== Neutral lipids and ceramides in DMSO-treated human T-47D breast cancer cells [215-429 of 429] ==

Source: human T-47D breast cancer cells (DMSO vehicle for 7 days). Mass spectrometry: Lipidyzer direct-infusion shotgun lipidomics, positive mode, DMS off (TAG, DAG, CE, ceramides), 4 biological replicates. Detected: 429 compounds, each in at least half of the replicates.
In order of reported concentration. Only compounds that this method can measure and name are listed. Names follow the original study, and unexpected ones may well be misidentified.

- TG 14:0_30:1
- TG 18:1_28:1
- TG 22:6_34:1
- CE 22:5
- Cer 18:1;O2/26:1
- TG 18:0_28:0
- CE 20:0
- TG 16:0_38:4
- TG 14:0_28:0
- TG 18:1_38:5
- TG 18:1_34:3
- TG 20:3_34:1
- TG 16:1_35:2
- DG 18:1_22:6
- TG 16:0_28:1
- TG 18:1_34:5
- TG 16:0_38:6
- DG 18:1_20:2
- HexCer 18:1;O2/14:0
- TG 14:0_35:2
- TG 20:2_34:0
- TG 16:0_38:5
- DG 14:0_18:2
- CE 20:5
- TG 16:1_28:0
- TG 12:0_36:2
- DG 12:0_18:1
- TG 20:4_32:0
- TG 20:1_32:2
- TG 20:2_32:1
- TG 18:0_36:4
- TG 14:1_36:1
- TG 20:2_36:2
- CE 20:2
- DG 18:1_22:5
- TG 16:0_40:5
- TG 18:2_34:2
- TG 17:0_30:1
- TG 16:1_32:2
- TG 16:0_36:4
- Cer 18:1;O2/14:0
- Cer 18:1;O2/26:0
- TG 18:0_26:0
- TG 14:1_32:0
- TG 14:1_34:3
- TG 22:6_32:0
- TG 20:2_36:1
- TG 16:1_36:3
- CE 18:3
- TG 20:1_36:3
- TG 18:2_30:0
- TG 14:0_32:2
- TG 20:3_32:0
- TG 16:1_31:1
- DG 16:1_18:2
- TG 16:0_40:4
- TG 18:1_26:0
- TG 12:0_36:1
- TG 12:0_34:0
- TG 12:0_32:1
- Cer 18:1;O2/22:1
- TG 14:0_36:3
- TG 18:2_35:0
- TG 14:1_36:2
- CE 22:4
- TG 22:5_38:5
- TG 16:0_40:6
- TG 22:5_32:0
- TG 16:0_42:6
- TG 18:2_36:0
- TG 16:0_26:0
- TG 18:2_35:1
- TG 18:0_38:3
- TG 18:2_38:2
- TG 18:1_40:4
- TG 17:0_32:2
- Cer 18:0;O2/22:1 | found in 3 of 4
- HexCer 18:1;O2/18:1
- TG 17:0_36:3
- TG 18:2_40:7
- CE 22:2
- TG 22:6_32:1
- TG 18:0_36:5
- TG 18:1_34:4
- TG 20:2_30:0
- Cer 18:0;O2/22:0 | found in 3 of 4
- TG 18:2_38:1
- TG 14:1_36:3
- Cer 18:1;O2/20:0
- TG 18:0_34:3
- TG 14:1_32:1
- TG 16:0_37:3
- TG 16:0_30:2
- TG 18:2_33:1
- TG 22:6_34:0
- TG 14:1_34:0
- TG 20:2_34:2
- TG 16:1_38:3
- DG 16:0_20:5
- TG 18:1_30:2
- TG 12:0_34:2
- TG 22:6_36:1
- TG 20:3_34:0
- TG 20:3_36:4
- TG 12:0_30:0
- TG 16:0_29:1
- TG 22:4_32:0
- TG 18:1_37:3
- TG 18:2_31:0
- TG 15:0_30:1
- TG 14:0_38:3
- TG 22:5_34:0
- TG 16:1_33:2
- DG 18:1_20:5
- TG 18:1_29:1
- TG 18:1_27:0
- TG 22:5_36:5
- TG 20:3_32:1
- TG 18:0_38:6
- TG 22:5_34:3
- TG 14:1_34:2
- TG 20:2_36:4
- TG 18:2_33:3
- TG 18:3_34:1
- TG 18:0_34:4
- TG 14:1_30:0
- TG 22:6_30:0
- TG 20:5_34:1
- TG 16:1_36:4
- TG 18:1_26:1
- TG 16:1_28:1
- TG 20:0_32:2
- TG 18:2_37:1
- TG 14:0_38:4
- TG 22:5_36:3
- TG 18:0_28:1
- TG 18:2_30:1
- TG 18:1_24:0
- TG 16:1_38:4
- TG 15:0_36:3
- TG 22:5_30:0
- TG 18:1_37:4
- TG 20:3_30:0
- TG 20:4_33:0
- TG 16:0_32:3 | found in 3 of 4
- TG 22:6_34:2
- TG 20:1_34:3
- TG 15:0_32:2
- TG 20:4_30:0
- TG 14:0_34:3
- TG 20:0_36:3
- TG 16:0_26:1
- TG 18:2_37:2
- TG 14:0_38:5
- TG 14:0_33:2
- TG 16:1_38:5
- TG 14:0_28:1
- TG 20:3_34:2
- TG 20:4_35:1
- TG 18:2_28:0
- TG 18:2_35:2
- TG 14:0_36:4
- Cer 18:1;O2/18:1 | found in 3 of 4
- TG 18:2_38:8
- TG 20:5_36:1
- TG 20:1_36:4
- TG 20:5_32:0
- TG 18:1_32:3
- TG 20:3_38:5
- TG 16:1_34:3
- TG 16:1_26:0
- TG 18:2_36:3
- TG 18:2_33:2
- TG 16:0_37:4
- TG 18:2_38:5
- TG 16:0_24:0
- TG 18:3_32:0
- TG 18:3_36:2
- TG 16:1_35:3
- TG 20:4_33:1
- TG 22:6_33:1
- TG 12:0_36:4
- TG 18:2_40:8
- TG 18:0_30:2
- TG 18:3_36:1
- TG 20:5_36:2
- TG 17:0_34:3
- TG 20:5_32:1
- TG 16:1_38:6
- CE 14:1 | found in 2 of 4
- TG 22:4_30:0
- TG 22:5_38:6
- TG 18:2_32:2
- TG 18:2_36:4
- TG 14:0_26:0
- TG 18:2_39:1
- TG 18:0_32:3
- TG 18:2_31:1
- TG 18:2_34:6
- TG 15:0_36:4
- TG 17:0_36:4
- TG 16:0_28:2
- TG 18:2_30:2
- TG 14:0_38:6
- TG 18:1_28:2 | found in 3 of 4
- TG 20:2_36:3
- TG 14:0_34:4
- TG 14:0_36:5
- TG 20:5_34:2
- TG 20:4_31:0 | found in 3 of 4
- TG 18:1_32:4 | found in 3 of 4
- TG 20:3_34:3
- TG 18:1_30:3 | found in 3 of 4
- TG 22:6_30:1 | found in 2 of 4
- TG 20:5_34:0 | found in 2 of 4